== BP1758 (Probable fatty acid desaturase) in Bordetella pertussis ==

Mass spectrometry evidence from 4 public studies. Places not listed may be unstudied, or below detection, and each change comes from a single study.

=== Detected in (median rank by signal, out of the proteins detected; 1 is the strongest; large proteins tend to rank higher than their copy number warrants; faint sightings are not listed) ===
* cultured cells [#870 of 1900 (2 studies, 530 to 1200)]

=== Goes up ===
* hfq deletion vs wild type, both in iron-replete medium [Bordetella pertussis Tohama I cultured in Steiner-Scholte medium]: quantified only in hfq mutant iron-replete (n=4)
* iron-depleted vs iron-replete medium, wild type [Bordetella pertussis Tohama I cultured in Steiner-Scholte medium]: quantified only in WT iron-depleted (n=4)

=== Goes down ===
* hfq deletion vs wild type, both in iron-depleted medium [Bordetella pertussis Tohama I cultured in Steiner-Scholte medium]: 2.5× (n=4)
* iron-depleted vs iron-replete medium, hfq mutant [Bordetella pertussis Tohama I cultured in Steiner-Scholte medium]: 2.5× (n=4)
* 18 h 45 min vs 12 h of batch culture [Bordetella pertussis Tohama I cells from batch bioreactor cultures in chemically defined Stainer-Scholte-derived medium]: 1.8× (n=3)